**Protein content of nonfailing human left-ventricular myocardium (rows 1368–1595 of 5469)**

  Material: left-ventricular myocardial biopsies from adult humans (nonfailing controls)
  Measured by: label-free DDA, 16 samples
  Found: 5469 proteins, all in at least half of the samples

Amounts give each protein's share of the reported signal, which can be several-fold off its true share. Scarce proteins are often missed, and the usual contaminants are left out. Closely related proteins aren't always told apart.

| Symbol | Accession | Description | Share (ppm) |
| --- | --- | --- | --- |
| QKI | Q96PU8 | KH domain-containing RNA-binding protein QKI | 31 |
| EIF2S3/EIF2S3B | P41091 | Eukaryotic translation initiation factor 2 subunit 3 | 31 |
| TPR | P12270 | Nucleoprotein TPR | 31 |
| CFAP57 | Q96MR6 | Cilia- and flagella-associated protein 57 | 31 |
| C8orf82 | Q6P1X6 | UPF0598 protein C8orf82 | 31 |
| LCP1 | P13796 | Plastin-2 | 31 |
| ESYT2 | A0FGR8 | Extended synaptotagmin-2 | 31 |
| PSMB7 | Q99436 | Proteasome subunit beta type-7 | 31 |
| SMG7 | Q92540 | Nonsense-mediated mRNA decay factor SMG7 | 31 |
| CAV2 | P51636 | Caveolin-2 | 31 |
| RAB18 | Q9NP72 | Ras-related protein Rab-18 | 31 |
| EEA1 | Q15075 | Early endosome antigen 1 | 31 |
| USO1 | O60763 | General vesicular transport factor p115 | 31 |
| METTL2B/METTL2A | Q6P1Q9 | tRNA N(3)-cytidine methyltransferase METTL2B | 31 |
| HNRNPA3 | P51991 | Heterogeneous nuclear ribonucleoprotein A3 | 31 |
| TXLNB | Q8N3L3 | Beta-taxilin | 30 |
| KARS1 | Q15046 | Lysine--tRNA ligase | 30 |
| OXSR1 | O95747 | Serine/threonine-protein kinase OSR1 | 30 |
| VPS26A | O75436 | Vacuolar protein sorting-associated protein 26A | 30 |
| ENDOG | Q14249 | Endonuclease G, mitochondrial | 30 |
| CD14 | P08571 | Monocyte differentiation antigen CD14 | 30 |
| MTAP | Q13126 | S-methyl-5'-thioadenosine phosphorylase | 30 |
| SLC16A1 | P53985 | Monocarboxylate transporter 1 | 30 |
| RPL14 | P50914 | Large ribosomal subunit protein eL14 | 30 |
| ERGIC1 | Q969X5 | Endoplasmic reticulum-Golgi intermediate compartment protein 1 | 30 |
| MAT2B | Q9NZL9 | Methionine adenosyltransferase 2 subunit beta | 30 |
| SERBP1 | Q8NC51 | SERPINE1 mRNA-binding protein 1 | 30 |
| SLC25A1 | P53007 | Tricarboxylate transport protein, mitochondrial | 30 |
| PLEKHA6 | A0A1B0GUN5 | Pleckstrin homology domain containing A6 | 30 |
| SET/SETSIP | Q01105 | Protein SET | 30 |
| GAMT | Q14353 | Guanidinoacetate N-methyltransferase | 30 |
| ARCN1 | P48444 | Coatomer subunit delta | 30 |
| LUC7L2 | A0A0A6YYJ8 | Luc7-like protein | 30 |
| ATP6V1A | P38606 | V-type proton ATPase catalytic subunit A | 30 |
| PAICS | P22234 | Bifunctional phosphoribosylaminoimidazole carboxylase/phosphoribosylaminoimidazole succinocarboxamide synthetase | 30 |
| TMLHE | Q9NVH6 | Trimethyllysine dioxygenase, mitochondrial | 30 |
| PLG | P00747 | Plasminogen | 30 |
| FASN | P49327 | Fatty acid synthase | 30 |
| EIF3L | Q9Y262 | Eukaryotic translation initiation factor 3 subunit L | 30 |
| EML2 | O95834 | Echinoderm microtubule-associated protein-like 2 | 30 |
| FBLN5 | Q9UBX5 | Fibulin-5 | 30 |
| TIMM21 | Q9BVV7 | Mitochondrial import inner membrane translocase subunit Tim21 | 30 |
| AKAP12 | Q02952 | A-kinase anchor protein 12 | 30 |
| RAB3GAP2 | Q9H2M9 | Rab3 GTPase-activating protein non-catalytic subunit | 29 |
| EIF4A1 | P60842 | Eukaryotic initiation factor 4A-I | 29 |
| TMPO | P42167 | Lamina-associated polypeptide 2, isoforms beta/gamma | 29 |
| TOMM40 | O96008 | Mitochondrial import receptor subunit TOM40 homolog | 29 |
| DHX15 | O43143 | ATP-dependent RNA helicase DHX15 | 29 |
| RHOT1 | Q8IXI2 | Mitochondrial Rho GTPase 1 | 29 |
| ACSS2 | Q9NR19 | Acetyl-coenzyme A synthetase, cytoplasmic | 29 |
| PEX5 | P50542 | Peroxisomal targeting signal 1 receptor | 29 |
| CCDC88A | Q3V6T2 | Girdin | 29 |
| TXNRD2 | Q9NNW7 | Thioredoxin reductase 2, mitochondrial | 29 |
| PLAA | Q9Y263 | Phospholipase A-2-activating protein | 29 |
| TIMMDC1 | Q9NPL8 | Complex I assembly factor TIMMDC1, mitochondrial | 29 |
| NDUFC1 | O43677 | NADH dehydrogenase [ubiquinone] 1 subunit C1, mitochondrial | 29 |
| COPS5 | Q92905 | COP9 signalosome complex subunit 5 | 29 |
| RTN3 | O95197 | Reticulon-3 | 29 |
| MAPRE1 | Q15691 | Microtubule-associated protein RP/EB family member 1 | 29 |
| PTGR3 | Q8N4Q0 | Prostaglandin reductase 3 | 28 |
| ABHD16A | O95870 | Phosphatidylserine lipase ABHD16A | 28 |
| COPB2 | P35606 | Coatomer subunit beta' | 28 |
| SSB | P05455 | Lupus La protein | 28 |
| MRPS31 | Q92665 | Small ribosomal subunit protein mS31 | 28 |
| FTL | P02792 | Ferritin light chain | 28 |
| PPP1R12C | Q9BZL4 | Protein phosphatase 1 regulatory subunit 12C | 28 |
| NDUFA3 | O95167 | NADH dehydrogenase [ubiquinone] 1 alpha subcomplex subunit 3 | 28 |
| EMD | P50402 | Emerin | 28 |
| PICALM | Q13492 | Phosphatidylinositol-binding clathrin assembly protein | 28 |
| EIF1 | P41567 | Eukaryotic translation initiation factor 1 | 28 |
| TACO1 | Q9BSH4 | Translational activator of cytochrome c oxidase 1 | 28 |
| G3BP1 | Q13283 | Ras GTPase-activating protein-binding protein 1 | 28 |
| MRPL46 | Q9H2W6 | Large ribosomal subunit protein mL46 | 28 |
| PRKAR2B | P31323 | cAMP-dependent protein kinase type II-beta regulatory subunit | 28 |
| TMX2 | Q9Y320 | Thioredoxin-related transmembrane protein 2 | 28 |
| EIF3C/EIF3CL | Q99613 | Eukaryotic translation initiation factor 3 subunit C | 28 |
| MYO18B | Q8IUG5 | Unconventional myosin-XVIIIb | 28 |
| H2AX/H2AC1 | P16104 | Histone H2AX | 28 |
| CUTA | O60888 | Protein CutA | 28 |
| STRN | O43815 | Striatin | 28 |
| TNC | P24821 | Tenascin | 28 |
| AP2A2 | O94973 | AP-2 complex subunit alpha-2 | 28 |
| EFTUD2 | Q15029 | 116 kDa U5 small nuclear ribonucleoprotein component | 28 |
| SYNJ2BP | P57105 | Synaptojanin-2-binding protein | 28 |
| CLASP1 | Q7Z460 | CLIP-associating protein 1 | 28 |
| MTG2 | Q9H4K7 | Mitochondrial ribosome-associated GTPase 2 | 28 |
| CPNE1 | Q99829 | Copine-1 | 28 |
| ETHE1 | O95571 | Persulfide dioxygenase ETHE1, mitochondrial | 28 |
| SYTL2 | Q9HCH5 | Synaptotagmin-like protein 2 | 28 |
| HSPA6 | P17066 | Heat shock 70 kDa protein 6 | 28 |
| ANKZF1 | Q9H8Y5 | tRNA endonuclease ANKZF1 | 28 |
| KPNA4 | O00629 | Importin subunit alpha-3 | 28 |
| ITGAV | P06756 | Integrin alpha-V | 28 |
| TRIM28 | Q13263 | Transcription intermediary factor 1-beta | 28 |
| EPS15L1 | Q9UBC2 | Epidermal growth factor receptor substrate 15-like 1 | 27 |
| TMEM256 | Q8N2U0 | Transmembrane protein 256 | 27 |
| HNRNPAB | Q99729 | Heterogeneous nuclear ribonucleoprotein A/B | 27 |
| MRPS10 | P82664 | Small ribosomal subunit protein uS10m | 27 |
| PHPT1 | Q9NRX4 | 14 kDa phosphohistidine phosphatase | 27 |
| LMAN1 | P49257 | Protein ERGIC-53 | 27 |
| DDX5 | P17844 | Probable ATP-dependent RNA helicase DDX5 | 27 |
| PGRMC1 | O00264 | Membrane-associated progesterone receptor component 1 | 27 |
| LPL | P06858 | Lipoprotein lipase | 27 |
| GPD1 | P21695 | Glycerol-3-phosphate dehydrogenase [NAD(+)], cytoplasmic | 27 |
| FLOT1 | O75955 | Flotillin-1 | 27 |
| PRDX4 | Q13162 | Peroxiredoxin-4 | 27 |
| IFI44 | Q8TCB0 | Interferon-induced protein 44 | 27 |
| NDUFS6 | O75380 | NADH dehydrogenase [ubiquinone] iron-sulfur protein 6, mitochondrial | 27 |
| TRIP11 | Q15643 | Thyroid receptor-interacting protein 11 | 27 |
| PSMD14 | O00487 | 26S proteasome non-ATPase regulatory subunit 14 | 27 |
| CTSG | P08311 | Cathepsin G | 27 |
| VPS13C | Q709C8 | Intermembrane lipid transfer protein VPS13C | 27 |
| RPL23 | P62829 | Large ribosomal subunit protein uL14 | 27 |
| RPS15A | P62244 | Small ribosomal subunit protein uS8 | 27 |
| KNG1 | P01042 | Kininogen-1 | 27 |
| TM7SF2 | O76062 | Delta(14)-sterol reductase TM7SF2 | 27 |
| GET3 | O43681 | ATPase GET3 | 27 |
| SFXN3 | Q9BWM7 | Sideroflexin-3 | 27 |
| SF3B3 | Q15393 | Splicing factor 3B subunit 3 | 26 |
| PAFAH1B2 | P68402 | Platelet-activating factor acetylhydrolase IB subunit alpha2 | 26 |
| IGLC3/IGLC2 | P0DOY3 | Immunoglobulin lambda constant 3 | 26 |
| SMTN | P53814 | Smoothelin | 26 |
| POLR2A | P24928 | DNA-directed RNA polymerase II subunit RPB1 | 26 |
| CDK18 | Q07002 | Cyclin-dependent kinase 18 | 26 |
| TSFM | P43897 | Elongation factor Ts, mitochondrial | 26 |
| CARS2 | Q9HA77 | Probable cysteine--tRNA ligase, mitochondrial | 26 |
| INPP4B | O15327 | Inositol polyphosphate 4-phosphatase type II | 26 |
| ME1 | P48163 | NADP-dependent malic enzyme | 26 |
| YBX1 | P67809 | Y-box-binding protein 1 | 26 |
| DCTN4 | Q9UJW0 | Dynactin subunit 4 | 26 |
| WARS2 | Q9UGM6 | Tryptophan--tRNA ligase, mitochondrial | 26 |
| GNPDA1 | P46926 | Glucosamine-6-phosphate deaminase 1 | 26 |
| PDZRN3 | Q9UPQ7 | E3 ubiquitin-protein ligase PDZRN3 | 26 |
| MIDEAS | Q6PJG2 | Mitotic deacetylase-associated SANT domain protein | 26 |
| CLYBL | Q8N0X4 | Citramalyl-CoA lyase, mitochondrial | 26 |
| CFH | P08603 | Complement factor H | 26 |
| PCBD2 | Q9H0N5 | Pterin-4-alpha-carbinolamine dehydratase 2 | 26 |
| ATL3 | Q6DD88 | Atlastin-3 | 26 |
| AHSA1 | O95433 | Activator of 90 kDa heat shock protein ATPase homolog 1 | 26 |
| ARPC5 | O15511 | Actin-related protein 2/3 complex subunit 5 | 26 |
| CRK | P46108 | Adapter molecule crk | 26 |
| D2HGDH | Q8N465 | D-2-hydroxyglutarate dehydrogenase, mitochondrial | 26 |
| COL12A1 | Q99715 | Collagen alpha-1(XII) chain | 26 |
| TMEM11 | P17152 | Transmembrane protein 11, mitochondrial | 26 |
| GATM | P50440 | Glycine amidinotransferase, mitochondrial | 26 |
| DDRGK1 | Q96HY6 | DDRGK domain-containing protein 1 | 26 |
| TOLLIP | Q9H0E2 | Toll-interacting protein | 25 |
| SNX2 | O60749 | Sorting nexin-2 | 25 |
| SPHKAP | Q2M3C7 | A-kinase anchor protein SPHKAP | 25 |
| MRPL23 | Q16540 | Large ribosomal subunit protein uL23m | 25 |
| SEC24C | P53992 | Protein transport protein Sec24C | 25 |
| LSS | P48449 | Lanosterol synthase | 25 |
| TOMM7 | Q9P0U1 | Mitochondrial import receptor subunit TOM7 homolog | 25 |
| PIGS | Q96S52 | GPI-anchor transamidase component PIGS | 25 |
| UBE2D3/UBE2D2 | P61077 | Ubiquitin-conjugating enzyme E2 D3 | 25 |
| NEK7 | Q8TDX7 | Serine/threonine-protein kinase Nek7 | 25 |
| SKIC2 | Q15477 | Superkiller complex protein 2 | 25 |
| COL6A6 | A6NMZ7 | Collagen alpha-6(VI) chain | 25 |
| GGT5 | P36269 | Glutathione hydrolase 5 proenzyme | 25 |
| ENO2 | P09104 | Gamma-enolase | 25 |
| FAM120A | Q9NZB2 | Constitutive coactivator of PPAR-gamma-like protein 1 | 25 |
| PLCB1 | Q9NQ66 | 1-phosphatidylinositol 4,5-bisphosphate phosphodiesterase beta-1 | 25 |
| NIT1 | Q86X76 | Deaminated glutathione amidase | 25 |
| MRPL15 | Q9P015 | Large ribosomal subunit protein uL15m | 25 |
| STK3 | Q13188 | Serine/threonine-protein kinase 3 | 25 |
| VLDLR | P98155 | Very low-density lipoprotein receptor | 25 |
| ENG | P17813 | Endoglin | 25 |
| HDGF | P51858 | Hepatoma-derived growth factor | 25 |
| H6PD | O95479 | GDH/6PGL endoplasmic bifunctional protein | 25 |
| FBLN1 | P23142 | Fibulin-1 | 25 |
| EHHADH | Q08426 | Peroxisomal bifunctional enzyme | 25 |
| CTTN | Q14247 | Src substrate cortactin | 25 |
| GHITM | Q9H3K2 | Growth hormone-inducible transmembrane protein | 25 |
| FSCN1 | Q16658 | Fascin | 25 |
| GORASP2 | Q9H8Y8 | Golgi reassembly-stacking protein 2 | 25 |
| ERP44 | Q9BS26 | Endoplasmic reticulum resident protein 44 | 25 |
| LARS2 | Q15031 | Leucine--tRNA ligase, mitochondrial | 25 |
| ACSF2 | Q96CM8 | Medium-chain acyl-CoA ligase ACSF2, mitochondrial | 25 |
| PTBP1 | P26599 | Polypyrimidine tract-binding protein 1 | 25 |
| USP7 | Q93009 | Ubiquitin carboxyl-terminal hydrolase 7 | 25 |
| PFDN5 | Q99471 | Prefoldin subunit 5 | 25 |
| MRPL41 | Q8IXM3 | Large ribosomal subunit protein mL41 | 24 |
| LAMTOR1 | Q6IAA8 | Ragulator complex protein LAMTOR1 | 24 |
| SMIM20 | Q8N5G0 | Small integral membrane protein 20 | 24 |
| NME3 | Q13232 | Nucleoside diphosphate kinase 3 | 24 |
| TTYH2 | Q9BSA4 | Protein tweety homolog 2 | 24 |
| RPS5 | P46782 | Small ribosomal subunit protein uS7 | 24 |
| ABI3BP | D3YTG3 | ABI family member 3 binding protein | 24 |
| PTPN11 | Q06124 | Tyrosine-protein phosphatase non-receptor type 11 | 24 |
| GSS | P48637 | Glutathione synthetase | 24 |
| PRKAB2 | O43741 | 5'-AMP-activated protein kinase subunit beta-2 | 24 |
| CTTNBP2NL | Q9P2B4 | CTTNBP2 N-terminal-like protein | 24 |
| PUS7 | Q96PZ0 | Pseudouridylate synthase 7 homolog | 24 |
| RAD23A | P54725 | UV excision repair protein RAD23 homolog A | 24 |
| NELFB | Q8WX92 | Negative elongation factor B | 24 |
| GPS1 | Q13098 | COP9 signalosome complex subunit 1 | 24 |
| OBSL1 | O75147 | Obscurin-like protein 1 | 24 |
| MTARC2 | Q969Z3 | Mitochondrial amidoxime reducing component 2 | 24 |
| CPPED1 | Q9BRF8 | Serine/threonine-protein phosphatase CPPED1 | 24 |
| PRMT5 | O14744 | Protein arginine N-methyltransferase 5 | 24 |
| HOMER1 | Q86YM7 | Homer protein homolog 1 | 24 |
| SEC24A | O95486 | Protein transport protein Sec24A | 24 |
| NUDT19 | A8MXV4 | Acyl-coenzyme A diphosphatase NUDT19 | 24 |
| MTIF2 | P46199 | Translation initiation factor IF-2, mitochondrial | 24 |
| SURF4 | O15260 | Surfeit locus protein 4 | 24 |
| ABLIM3 | O94929 | Actin-binding LIM protein 3 | 24 |
| SURF1 | Q15526 | Surfeit locus protein 1 | 24 |
| ABCE1 | P61221 | ATP-binding cassette sub-family E member 1 | 24 |
| PLCXD3 | Q63HM9 | PI-PLC X domain-containing protein 3 | 24 |
| MAP3K5 | Q99683 | Mitogen-activated protein kinase kinase kinase 5 | 24 |
| RAB12 | Q6IQ22 | Ras-related protein Rab-12 | 24 |
| CSNK2A1/CSNK2A3 | P68400 | Casein kinase II subunit alpha | 24 |
| SRFBP1 | Q8NEF9 | Serum response factor-binding protein 1 | 24 |
| ATG4B | Q9Y4P1 | Cysteine protease ATG4B | 23 |
| PFKL | P17858 | ATP-dependent 6-phosphofructokinase, liver type | 23 |
| TTC7B | Q86TV6 | Tetratricopeptide repeat protein 7B | 23 |
| VPS13A | Q96RL7 | Intermembrane lipid transfer protein VPS13A | 23 |
| MAPK9 | P45984 | Mitogen-activated protein kinase 9 | 23 |
| PRKRA | O75569 | Interferon-inducible double-stranded RNA-dependent protein kinase activator A | 23 |
| NUTF2 | P61970 | Nuclear transport factor 2 | 23 |
| NDRG1 | Q92597 | Protein NDRG1 | 23 |
| NSF | P46459 | Vesicle-fusing ATPase | 23 |
| H1-4 | P10412 | Histone H1.4 | 23 |
| CDC42 | P60953 | Cell division control protein 42 homolog | 23 |
| TMED10 | P49755 | Transmembrane emp24 domain-containing protein 10 | 23 |
| FRY | Q5TBA9 | Protein furry homolog | 23 |
| CBR4 | Q8N4T8 | 3-oxoacyl-[acyl-carrier-protein] reductase | 23 |
| SSPN | Q14714 | Sarcospan | 23 |